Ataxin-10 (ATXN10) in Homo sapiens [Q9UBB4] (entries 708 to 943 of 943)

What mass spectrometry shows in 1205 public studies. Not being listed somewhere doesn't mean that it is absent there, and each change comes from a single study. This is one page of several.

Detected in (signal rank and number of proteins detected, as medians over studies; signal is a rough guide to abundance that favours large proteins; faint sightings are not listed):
pelvis bone marrow; #3700 of 5500 (1 study)
thoracic aorta; #4300 of 6800 (1 study)

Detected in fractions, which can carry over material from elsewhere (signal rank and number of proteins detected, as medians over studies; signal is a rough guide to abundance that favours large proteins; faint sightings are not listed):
fetal cortex cerebroids, insoluble extracellular matrix fraction; #130 of 2500 (1 study)
SHEP21N cells, membranes; #270 of 3200 (1 study)
AGS cells, extracellular vesicles (Homo sapiens with Helicobacter pylori); #290 of 1600 (1 study)
HEK293 cells, cytosol; #450 of 3500 (1 study)
Ewing sarcoma xenograft tumors, plasma membrane (Homo sapiens with Mus musculus); #330 of 1800 (1 study)
HEK293F cells, cytoplasm; #620 of 5700 (1 study)
NB-EBC1 cells, plasma membrane; #590 of 5000 (1 study)
HCT116 cells, cytoplasm; #440 of 2700 (1 study)
IMR-90 cells, insoluble fraction; #740 of 7300 (1 study)
HEK293F cells, cytosol; #500 of 2900 (1 study)
HEK293 cells, soluble fraction; #620 of 4300 (1 study)
AGS cells, extracellular vesicles; #360 of 1400 (1 study)
SK-N-BE(2)-C cells, plasma membrane; #720 of 4900 (1 study)
Huh7 cells, culture medium; #390 of 1400 (1 study)
MOLM-14 cells, extracellular vesicles; #560 of 2800 (1 study)
HT-1197 cells, amyloid fraction; #410 of 1500 (1 study)
iPSC-derived motor neurons, synaptosomes; #650 of 3300 (1 study)
HEK293T cells, FUS droplets; #560 of 2400 (1 study)
KE-37 cells, centrosomes; #690 of 3000 (1 study)
HEK293 cells, culture medium; #630 of 2500 (1 study)
HEK293T cells, lysosomes; #670 of 2700 (1 study)
BLaER1 cells, chromatin; #900 of 4800 (1 study)
Kelly cells, plasma membrane; #760 of 3400 (1 study)
NGP cells, plasma membrane; #1000 of 5500 (1 study)
SH-SY5Y cells, plasma membrane; #920 of 4600 (1 study)
BEAS-2B cells, cytoplasm; #840 of 3800 (1 study)
LNCaP cells, extracellular vesicles; #880 of 3800 (1 study)
fetal cortex cerebroids, soluble ECM fraction; #770 of 2800 (1 study)
Jurkat cells, extracellular vesicles; #940 of 4100 (2 studies, 600 to 1300)
K562 cells, lysosomal insoluble fraction; #890 of 3600 (1 study)
16HBE14o- cells, microvesicles; #920 of 3800 (1 study)
fetal cortex cerebroids, cellular CHAPS-soluble fraction; #780 of 2700 (1 study)
LAPC-4 cells, extracellular vesicles; #1100 of 5600 (1 study)
HEK293 cells, polysome fractions 9-10; #820 of 2900 (1 study)
K562 cells, NP-40-soluble fraction; #1100 of 5400 (1 study)
Expi293F cells, extracellular vesicles; #820 of 2900 (1 study)
fibroblasts, cytosol; #1200 of 6100 (1 study)
naive pluripotent stem cells, chromatin; #1200 of 5600 (1 study)
MDA-MB-231 cells, nucleus; #1100 of 4600 (1 study)
fibroblasts, cytosol (Homo sapiens with Murine respirovirus); #1200 of 5900 (1 study)
kidney organoids, cellular fraction; #1000 of 4100 (1 study)
iPSC-derived cortical neurons, insoluble fraction; #940 of 3200 (1 study)
rhabdomyosarcoma cells, membranes; #1100 of 4500 (1 study)
SU-DHL-5 cells, chromatin; #1000 of 3400 (1 study)
NBL-S cells, plasma membrane; #1200 of 4800 (1 study)
HEK293T cells, microsomes; #1500 of 6400 (1 study)
neuroblastoma xenograft, plasma membrane; #1200 of 4300 (1 study)
Huh7 cells, cytoplasm; #1500 of 5700 (1 study)
IMR-90 cells, soluble fraction; #1900 of 7100 (1 study)
fibroblasts, organelles; #1900 of 6700 (1 study)
fibroblasts, organelles (Homo sapiens with Murine respirovirus); #2000 of 6700 (1 study)
engineered vascular tissue, soluble extract; #2200 of 8100 (1 study)

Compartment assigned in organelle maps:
cytosol; U2OS cells, NCI-H2009 cells, Flp-In 293 cells, HEK293 cells, SGBS adipocytes, THP-1 cells, iPSC-CMs, CFBE41o- cells, A549 cells

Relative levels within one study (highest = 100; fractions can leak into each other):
kidney cancer cell lines 100, pleura cancer cell lines 96, biliary tract cancer cell lines 96, haematopoietic and lymphoid cancer cell lines 76, down to autonomic ganglia cancer cell lines 40
CAL-51 cells 100, HCC1143 cells 88, HCC38 cells 55, T47D cells 54, down to BT-20 cells 32
liver sinusoidal endothelial cells 100, hepatic stellate cells 70, Kupffer cells 36, hepatocytes 8
induced pluripotent stem cells 100, RKO cells 82, HT-29 cells 50
Caki-2 cells 100, Caki-1 cells 94, A-498 cells 86, ACHN cells 80, down to ECRF24 cells 9
RS4;11 cells cell surface 100, KOPN-8 cells cell surface 95, REH cells cell surface 85, TOM-1 cells cell surface 75, down to SEM cells cell surface 41
SKM-1 cells 100, HL-60 cells 96, PL-21 cells 86, OCI-AML3 cells 86, down to U-937 cells 32
SK-MEL-1 cells 100, G-361 cells 62, A375 cells 59, RPMI-7951 cells 55, down to SK-MEL-3 cells 46
COR-L24 cells 100, TT cells 78, SU.86.86 cells 66, KYSE-270 cells 49
PNT2 cells membranes 100, Caco-2 cells membranes 27
fractions of trophectoderm stem cells: whole 100, extracellular vesicles 70, nanovesicles 36
Jurkat cells 100, HEK293T cells 79, CAL-33 cells 63, SK-N-AS cells 43
HEK293T cells 100, RPE1 cells 84, HCT116 cells 69, U2OS cells 45
Hep3B cells 100, PH5CH hepatocytes 84, HuH-6 cells 77, HLF cells 59, down to HuH-1 cells 20
A431 cells 100, NCI-H2030 cells 41, Jurkat cells 37, BLM cells 31, down to MCF7 cells 11
SW1990 cells 100, HPAC cells 49, Panc 10.05 cells 33, AsPC-1 cells 30, down to MIA PaCa-2 cells 26
Jurkat cells 100, A549 cells 77, LNCaP cells 66, HepG2 cells 56, down to U2OS cells 19
Hep3B cells 100, PH5CH-LTm cells 93, PH5CH cells 83, Huh-6 cells 77, down to HuH-1 cells 20
JHOC-5 cells 100, ES-2 cells 68, SK-OV-3 cells 61, A2780 cells 57, down to KURAMOCHI cells 33
fractions of neural stem cells: cytosol 100, whole 89, nucleus 27
fractions of MDA-MB-231 cells: blebbisomes 100, motile vesicles 97, small extracellular vesicles 62, large extracellular vesicles 40

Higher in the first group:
human 22Rv1 prostate cancer cells; PeS-9 (4 µM, 48 h) vs DMSO vehicle: quantified only in PeS-9 48 h (n=3)
human stem cell-derived lung alveolar type II epithelial cells; nsp15 K290A EndoU mutant vs wild-type SARS-CoV-2 (72 h): 1.7x (n=3)
primary B cells isolated from human peripheral blood and cultured; EBV infection (2 days) vs uninfected: 1.9x (n=3)
primary B cells isolated from human peripheral blood and cultured; EBV infection (4 days) vs uninfected: 1.9x (n=3)
primary B cells isolated from human peripheral blood and cultured; EBV infection (7 days) vs uninfected: 1.7x (n=3)
primary B cells isolated from human peripheral blood and cultured; EBV infection (14 days) vs uninfected: 1.6x (n=3)
primary B cells isolated from human peripheral blood and cultured; EBV infection (28 days) vs uninfected: 1.6x (n=3)
human BT-549 breast cancer cells vs human MCF-10A breast epithelial cells; BT-549 triple-negative breast cancer cells vs non-tumorigenic MCF-10A cells: 1.5x (n=9)
human Calu-3 cells; SARS-CoV-2 infection (24 h) vs mock: 1.7x (n=3)
human cerebral organoids derived from stem cells; day 70 vs day 0 of differentiation: 1.4x (n=4)
human cerebral organoids derived from stem cells; day 120 vs day 0 of differentiation: 1.3x (n=4)
cortical neurons differentiated from human induced pluripotent stem cells vs neural progenitor cells differentiated from human induced pluripotent stem cells; neurons vs neural progenitor cells: 2.9x (n=6)
human Flp-In T-REx HEK293 cells inducibly expressing V5-FLAG-tagged GCase or empty vector; E326K GCase overexpression vs empty vector: 1.4x (n=2)
human Flp-In T-REx HEK293 cells inducibly expressing V5-FLAG-tagged GCase or empty vector; L444P GCase overexpression vs empty vector: 1.3x (n=2)
human HT-1080 fibrosarcoma cells; miR-940 overexpression vs control pre-miR transfection: 1.8x (n=4)
human induced pluripotent stem cells 201B7 vs human dermal fibroblasts HDF1388 in culture; iPSC 201B7 vs parental dermal fibroblasts: 3.1x (n=3)
lysosomes isolated by Lyso-IP from human K562 CRISPRi cells (total lysosomal extract); ATP6V1E1 knockdown vs non-targeting control: 1.7x (n=3)
human K562 chronic myeloid leukemia cells and their imatinib-resistant derivative ImR; imatinib-resistant ImR vs parental K562, both drug-free: 2.3x (n=4)
human KGN granulosa tumor cells; PUM2 siRNA vs non-targeting siRNA: 1.8x (n=3)
RNA-crosslinked protein interphase (OOPS) from human KU812 cells; RUNX1 depletion vs control: 1.4x (n=3)
liver tissue from patients with hepatocellular carcinoma; hepatocellular carcinoma tumor vs adjacent non-tumor tissue: 1.9x (n=124)
formalin-fixed paraffin-embedded liver tissue from patients with hepatocellular carcinoma; lymphocyte-rich hepatocellular carcinoma vs adjacent normal tissue: 4.2x (n=13)
human LNCaP prostate cancer cells vs human RWPE-1 benign prostate epithelial cells; LNCaP prostate cancer cells vs benign RWPE-1 cells, both in MEM: 2.1x (n=3)
3D neural stem cell spheroids derived from human SBAD2 iPSCs by neural induction vs human SBAD2 induced pluripotent stem cells; day 21 neural stem cells vs day 0 iPSCs: 2.3x (n=5)
human OE33 oesophageal adenocarcinoma cells; radioresistant OE33R vs parental radiosensitive OE33P: 1.6x (n=4)
formalin-fixed paraffin-embedded pancreas tissue from people; pancreatoblastoma vs normal: 2.6x (n=9)
human induced pluripotent stem cell-derived retinal pigment epithelium monolayers; 48 h after enzymatic dissociation vs undissociated monolayer: 1.7x (n=3)
human RPE1 cells arrested in G1 with palbociclib; enlarged cells vs contact-inhibited cells, both in palbociclib for 6 days: 1.4x (n=3)
human SH-SY5Y neuroblastoma cells; differentiation for 10 days vs undifferentiated, wild type: 1.5x (n=3)
human pluripotent stem cells differentiating into cerebral organoids; 8 days vs 0 min of differentiation: 1.5x (n=4)
primary human umbilical vein endothelial cells (HUVEC); 1 mM glyoxal (48 h) vs untreated: 1.7x (n=4)
tissue-engineered human veins; reconditioning with whole blood vs decellularized: 1.7x (n=15)

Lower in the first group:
human A375 melanoma cells; CR-1-31-B (10 nM, 36 h) vs DMSO: 1.8x (n=4)
BRAF-inhibitor-resistant human A375R melanoma cells selected with PLX4032; CR-1-31-B (10 nM, 36 h) vs DMSO: 1.6x (n=4)
human A549 cells; PR8 wild-type influenza A virus infection vs mock: 1.5x (n=6)
human A549 cells; PR8 virus with NS1 F103/M106 infection vs mock: 1.6x (n=6)
human A673 Ewing sarcoma cells with doxycycline-inducible EWSR1-FLI1 shRNA; doxycycline-induced EWSR1-FLI1 knockdown vs untreated: 1.5x (n=3)
human ASC/TERT1 adipose-derived mesenchymal stem cells carrying an empty vector; osteogenic induction for 14 days vs growth medium (day 0), mock control cells: 1.9x (n=3)
human ASC/TERT1 adipose-derived mesenchymal stem cells carrying a control shRNA vector; osteogenic induction for 14 days vs growth medium (day 0), control shRNA cells: 1.9x (n=3)
human BEAS-2B bronchial epithelial cells; 5 µM sodium arsenite (24 h) vs untreated: 1.7x (n=9)
brain organoids derived from human induced pluripotent stem cells; novel reassortant OROV infection vs mock: 1.5x (n=3)
differentiated epithelial cells of human colon organoids grown in vitro vs stem cells of human colon organoids grown in vitro; differentiated cells vs stem cells: 1.7x (n=3)
primary human coronary artery endothelial cells cultured for 7 days; 1% O2 vs 20% O2 for 7 days: 1.7x (n=5)
human CRL-1620 brain cancer cells; Plasmax vs EMEM culture medium: 1.8x (n=3)
human neocortex-derived neuroepithelial stem cell cultures; 120 days of differentiation vs undifferentiated stem cells: 1.7x (n=2)
conditioned medium of human DiFi colorectal cancer cells; 3D bioreactor vs 2D plate culture, exomeres: quantified only in Exomere 2D (n=3)
conditioned medium of human DiFi colorectal cancer cells; 3D bioreactor vs 2D plate culture, supermeres: quantified only in Supermere 2D (n=3)
FACS-sorted erythroid cells from in vitro differentiation of human CD34+ hematopoietic stem and progenitor cells; orthochromatic stage vs polychromatophilic stage: 2.7x (n=4)
esophageal biopsies from humans; Barrett's esophagus vs normal esophagus: 2.1x (n=5)
human HEK293 cells; MRPS27 knockout vs wild type: 2.4x (n=4)
human HEK293 cells; MRPS31 knockout vs wild type: 3.7x (n=4)
human HEK293 cells; BI03058451 (1 µM, 24 h) vs DMSO: 2.3x (n=3)
human HEK293 cells; cycloheximide (100 µg/ml, 24 h) vs DMSO: 2.1x (n=3)
human HEK293 cells; CC-885 (1 µM, 24 h) vs DMSO: 2.2x (n=3)
human HEK293 wild-type cells; hypoxia (1% O2, 1 week) vs normoxia (21% O2): 2x (n=3)
FBXO31-knockout human HEK293T cells carrying Shield-1-inducible DD-FLAG-FBXO31; FBXO31 D334N vs wild-type FBXO31, both induced with Shield-1 for 12 h: 1.6x (n=3)
human hematopoietic stem cells cultured ex vivo; day 11 vs day 7 of culture: 2x (n=4)
differentiated human HepaRG liver cells; 10 µM tebufenpyrad vs DMSO control, 24 h: 1.9x (n=3)
human induced pluripotent stem cells undergoing hepatogenic differentiation; day 12 of hepatogenic differentiation vs day 0 undifferentiated: 1.8x (n=4)
human induced pluripotent stem cells undergoing hepatogenic differentiation; day 12 of HC3X differentiation vs day 0 undifferentiated: 2.7x (n=4)
human HFF-1 foreskin fibroblasts; HCMV infection (48 h) vs mock, in ZAP knockout cells: 1.7x (n=4)
human HFF-1 foreskin fibroblasts; HCMV infection (72 h) vs mock, in ZAP knockout cells: 1.6x (n=4)
human HL-60 clone 15 cells; sodium butyrate (0.5 mM, 5 days) vs undifferentiated: 1.6x (n=4)
human HL-60 clone 15 cells; sodium butyrate plus IL-5 (5 days) vs undifferentiated: 1.6x (n=4)
human HMC3 microglial cells; narciclasine (24 h) vs DMSO: 1.8x (n=3)
human hTERT RPE-1 retinal pigment epithelial cells; ionizing radiation-induced senescence vs proliferating cells: 1.5x (n=4)
human imBMEP-A immortalized bone marrow erythroid progenitor cells; day 7 vs day 0 of differentiation: 36x (n=8)
induced hepatocytes differentiated from human iPSCs in culture vs human induced pluripotent stem cells; induced hepatocytes vs iPSCs, both control: 1.8x (n=5)
infrarenal abdominal aorta tissue from human adults; aneurysm tissue without thrombus vs control aorta: 2.5x (n=5)
human induced pluripotent stem cells differentiated into keratinocytes in culture; day 17 of differentiation vs day 0: 1.8x (n=5)
human KOLF2.1J iPSCs differentiated into neurons in culture; day 7 of neuronal differentiation vs undifferentiated iPSCs: 2x (n=5)
human NGN3-inducible iPSC-derived neurons (NGN3m line) differentiated in culture; day 1 vs day 0 of doxycycline-induced NGN3 differentiation: 2.4x (n=3)
human NGN3-inducible iPSC-derived neurons (NGN3m line) differentiated in culture; day 3 vs day 0 of doxycycline-induced NGN3 differentiation: 2x (n=3)
human NGN3-inducible iPSC-derived neurons (NGN3m line) differentiated in culture; day 5 vs day 0 of doxycycline-induced NGN3 differentiation: 1.7x (n=3)
human iPSC-derived (KOLF2.1J) neurons differentiated for 21 days; HSV-1 (MOI 0.1, 5 days) vs mock infection: 1.7x (n=3)
human Ff-I01 iPSCs differentiated into hepatocyte-like cells in 2D culture; day 4 of differentiation vs day 0 iPSCs: 1.6x (n=2)
human Ff-I01 iPSCs differentiated into hepatocyte-like cells in 2D culture; day 7 of differentiation vs day 0 iPSCs: 2.6x (n=3)
human Ff-I01 iPSCs differentiated into hepatocyte-like cells in 2D culture; day 9 of differentiation vs day 0 iPSCs: 2.7x (n=3)
human Ff-I01 iPSCs differentiated into hepatocyte-like cells in 2D culture; day 11 of differentiation vs day 0 iPSCs: 3.2x (n=3); this study has 3 more such comparisons
human jejunal enteroids derived from adult stem cells; basal-out suspension culture vs Matrigel culture, both in differentiation medium for 6 days: 1.7x (n=4)
human jejunal enteroids derived from adult stem cells; apical-out suspension culture vs Matrigel culture, both in differentiation medium for 6 days: 2.3x (n=4)
human JMSU1 bladder cancer cells; erdafitinib-resistant vs parental: 1.9x (n=3)
immortalized human KM155C25 skeletal muscle satellite cells; differentiation day 1 (24 h) vs proliferating myoblasts (day -1): 1.4x (n=3)
human LM3 hepatocellular carcinoma cells; MALAT1 knockdown vs negative control: 1.5x (n=3)
human LNCaP cells; compound T (48 h) vs DMSO: 1.9x (n=3)
monocyte-derived myeloid cells from healthy human blood donors vs monocytes from healthy human blood donors; M1 macrophages vs monocytes: 2.3x (n=3)
monocyte-derived myeloid cells from healthy human blood donors vs monocytes from healthy human blood donors; M2 macrophages vs monocytes: 2x (n=3)
human MCF10A cells; TGF-β1 (10 days) vs untreated: 1.3x (n=2)
human MCF7 breast cancer cells; tamoxifen-resistant (TAMR) vs parental, both serum-starved and unstimulated: 2x (n=3)
human MDA-MB-231 breast cancer cells; palbociclib (7 days) vs DMSO, in serum-containing medium: 1.4x (n=2)
human mesenchymal stem cells during induced adipogenic differentiation; day 2 vs day 0 of adipogenic induction, no inhibitor: 1.7x (n=3)
human MP41 uveal melanoma cells expressing Cas9 with a doxycycline-inducible CDS2 sgRNA; doxycycline-induced CDS2 knockout vs DMSO vehicle: 1.3x (n=3)
neural progenitor cells differentiated from human induced pluripotent stem cells vs human induced pluripotent stem cells; neural progenitor cells vs pluripotent stem cells: 1.8x (n=6)
human OMM2.5 uveal melanoma cells expressing Cas9 with a doxycycline-inducible CDS2 sgRNA; doxycycline-induced CDS2 knockout vs DMSO vehicle: 1.4x (n=3)
pancreatic cells differentiated in vitro from human embryonic stem cell line HUES8; day 59 duct-like organoids vs day 13 pancreatic progenitors: 1.5x (n=3)
human PaTu-8902 pancreatic cancer cells; 500 nM brequinar (7 days) vs DMSO: 2x (n=3)
human PaTu-8902 pancreatic cancer cells; 5 uM brequinar (7 days) vs DMSO: 2.2x (n=3)
human PC3 cells; compound T (48 h) vs DMSO: 1.6x (n=3)
human ReNcell neural stem cells differentiated into neurons; day 18 vs day 0 of neuronal induction, 2D culture: 1.4x (n=2)
human ReNcell neural stem cells differentiated into neurons; day 18 vs day 0 of neuronal induction, 3D culture: 1.3x (n=2)
human RWPE-1 benign prostate epithelial cells; KSFM vs MEM culture medium in RWPE-1 cells: 1.5x (n=3)
human SH-SY5Y neuroblastoma cells; retinoic acid in 10% FBS for 6 days vs undifferentiated: 1.5x (n=3)
human SKOV3-IP1 ovarian cancer cells; 500 nM decitabine vs untreated: 1.9x (n=3)
patient-derived SU-DIPGXIII diffuse midline glioma cells; FB23-2 (8 µM, 24 h) vs DMSO: 1.8x (n=3)
human SW620 colorectal cancer cells; oxaliplatin vs untreated, both with scramble siRNA: 4.7x (n=3)
human SW620 colorectal cancer cells; oxaliplatin vs untreated, both with OGT knockdown: 7.5x (n=3)
formalin-fixed paraffin-embedded testis biopsies from men with azoospermia; hypospermatogenesis vs obstructive azoospermia with normal spermatogenesis: 1.9x (n=9)
formalin-fixed paraffin-embedded testis biopsies from men with azoospermia; Sertoli cell only syndrome vs obstructive azoospermia with normal spermatogenesis: 3.9x (n=9)
formalin-fixed paraffin-embedded testis biopsies from men with azoospermia; Sertoli cell only syndrome vs hypospermatogenesis: 2.1x (n=9)
culture supernatant of human THP-1 cells; TNF plus cycloheximide (24 h) vs before treatment: 2.3x (n=4)
PMA-differentiated human THP-1 macrophages vs human THP-1 cells; PMA-differentiated M0 macrophages vs undifferentiated THP-1 monocytes: 2.5x (n=3)
human U1 promonocytic cells latently infected with HIV-1; DON vs untreated: 1.3x (n=3)
human U1 promonocytic cells latently infected with HIV-1; DON plus prostratin vs untreated: 1.3x (n=3)
human U937 promonocytic cells; DON vs untreated: 1.5x (n=3)
human U937 promonocytic cells; DON plus prostratin vs untreated: 1.5x (n=3)

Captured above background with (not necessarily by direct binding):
anti-FLAG pull-downs from human 293FT cells; FLAG-SPSB1 pull-down vs empty vector pull-down: quantified only in SPSB1 bait (n=4)
anti-V5 pull-downs from human HAP1 cells; GSE1-V5 pull-down vs untagged control pull-down, both etoposide-treated: 2.3x (n=3)
StrepTactin pull-downs from doxycycline-induced human HEK 293 cells overexpressing a Strep-HA-tagged bait; SLC4A2 pull-down vs GFP alone: quantified only in SLC4A2 (n=2)
pull-downs from human HEK293 cells; MBP-TTC33 pull-down vs empty-vector control: quantified only in MBP-TTC33 (n=2)
acyl-biotin exchange streptavidin pull-downs from human HEK293 cells; hydroxylamine-treated (S-palmitoylated protein enrichment) vs no hydroxylamine control: 6.6x (n=4)
human HEK293T cells, nucleus proximity-labeling samples; BmTyr with Cu labeling vs untransfected: quantified only in BmTyr Cu (n=3)
anti-HA pull-downs from human HEK293T cells transiently transfected with plasmid; HA-ACKR3 pull-down vs empty plasmid mock pull-down: 5.8x (n=3)
Strep-Tactin pull-downs from human HEK293T whole cell extract; Strep-tagged ubiquitin pull-down vs empty beads: 2.3x (n=3)
GFP-Trap pull-downs from human HEK293T cells transiently expressing split-Venus constructs; ARL6IP1-FAM134B heterodimer (V1-ARL6IP1/V2-FAM134B) pull-down vs Venus control: 2.4x (n=3)
anti-GFP pull-downs from human HEK293T cells transiently expressing split-Venus fragments; FAM134C homodimer pull-down vs Venus fragments alone: quantified only in FAM134C homodimer (n=3)
anti-EGFP pull-downs from human HEK293T cells; EGFP-SEPT6 with RID-CA pull-down vs empty vector control: 2.5x (n=3)
streptavidin pull-downs of biotinylated proteins from human HEK-293T cells transduced with lentiviral constructs; TurboID::SQSTM1 pull-down vs TurboID alone: 6.8x (n=4)
anti-FLAG pull-downs from mitochondria of human HEK293T cells; TOMM22-FLAG pull-down vs empty vector pull-down: 6.5x (n=4)
anti-FLAG pull-downs from mitochondria of human HEK293T cells; TOMM22-FLAG pull-down vs empty vector pull-down, both after tBu-PhoX crosslinking: 2.8x (n=5)
native mononucleosome chromatin immunoprecipitates from human HEK293T cells; VPS72 antibody IP vs GFP antibody IP: quantified only in VPS72 IP (n=2)
anti-HA pull-downs from human HepG2-NTCP cells transfected with empty vector or HA-tagged hepatitis B virus core protein; HBc-HA pull-down vs empty vector control pull-down: 29x (n=3)
anti-HA pull-downs from human Huh7.5 hepatoma cells; HA-tagged IGF2BP2 pull-down vs empty-vector control pull-down, Zika virus-infected: quantified only in IGF2BP2 ZIKV (n=5)
anti-FLAG pull-downs from human MDA-MB-231 cells; Flag-UBL3 pull-down vs Flag empty vector: 11x (n=3)
anti-FLAG pull-downs from human MDA-MB-231 cells; Flag-UBL3 pull-down vs Flag-UBL3 C113/114A mutant pull-down: 22x (n=3)
immunoprecipitates from oocyte-like cells differentiated from human H9 embryonic stem cells with BMP4 and BOLL overexpression; anti-BOLL pull-down vs IgG control pull-down: quantified only in anti-BOLL (n=2)
anti-V5 pull-downs from human OVCAR5 ovarian cancer cells; V5-CT45 pull-down vs V5 alone: quantified only in OVCAR5 V5-CT45 (n=3)
streptavidin pull-downs from a human pancreatic cell line (KP4, Suit-2 or h6c7) expressing BirA* constructs; BirA*-KRasG12V pull-down vs BirA* alone, cells on plastic dishes: 2.3x (n=3)
streptavidin pull-downs from human SH-SY5Y cells stably expressing myc-APEX2-CCNF; APEX2-CCNF biotinylation with biotin-phenol vs without biotin-phenol: 8.6x (n=3)
anti-GFP pull-downs from human U2OS cells; GFP-FAM134B pull-down vs GFP alone: quantified only in FAM134B DMSO (n=3)

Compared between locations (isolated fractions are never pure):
Homo sapiens CD4+ T cells; nucleus vs cytosol, resting cells: 4.9x lower (n=3)
Homo sapiens CD4+ T cells; membrane/organelle fraction vs cytosol, resting cells: 3.4x lower (n=3)
Homo sapiens cultured cells; nucleus vs cytoplasm in mock-infected cells: 4.5x lower (n=4)
Homo sapiens foreskin fibroblasts; nuclear vs cytoplasmic fraction, mock-infected: 3x lower (n=3)
Homo sapiens HEK293F cells; nuclear fraction vs cytoplasmic fraction: 6.7x lower (n=4)
Homo sapiens; hepatic stellate cells vs hepatocytes: 5.9x higher (n=3)
Homo sapiens; HepG2 cells vs PH5CH hepatocytes: 1.6x lower (n=3)
Homo sapiens; HT-29 cells vs iPSCs: 2x lower (n=3)
Homo sapiens; Huh-7 Lunet hepatoma cells vs HEK293 cells: 2.8x lower (n=4)
Homo sapiens iPSC-derived cortical neurons; neurites vs somata, wild-type ZNF804A: 1.5x higher (n=5)
Homo sapiens; liver sinusoidal endothelial cells vs hepatocytes: 9.4x higher (n=3)
Homo sapiens; MCF-7 vs HEK293 cells: 4.3x lower (n=3)
extracellular vesicles from human MDA-MB-231 breast cancer cells; MoVes vs small EVs: 1.6x higher (n=3)
human neural stem cells; nucleus vs whole cell input: 3.3x lower (n=4)
human neural stem cells; nucleus vs cytosol: 3.8x lower (n=4)
human SW620 colorectal cancer cells; small extracellular vesicles vs cell lysate: 1.7x lower (n=3)
Homo sapiens trophectoderm stem cells; extruded nanovesicles vs whole cell lysate: 3.1x lower (n=5)

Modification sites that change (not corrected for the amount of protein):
K262 ubiquitination (GlyGly-Lys) (Q9UBB4): human A549-ACE2 cells; SARS-CoV-2 infection (24 h) vs mock: 2.4x lower (n=4)
K262 ubiquitylation (GlyGly on lysine) (Q9UBB4): left atrial appendage tissue of patients undergoing cardiac valve surgery; atrial fibrillation vs sinus rhythm: 1.5x lower (n=3)
K288 ubiquitination (GlyGly-Lys) (Q9UBB4): human A549-ACE2 cells; SARS-CoV-2 infection (24 h) vs mock: 2.5x lower (n=4)
S430 phosphorylation (Q9UBB4): human OVCAR5 ovarian cancer cells; cisplatin for 24 h vs untreated, V5 control cells: 1.8x higher (n=4)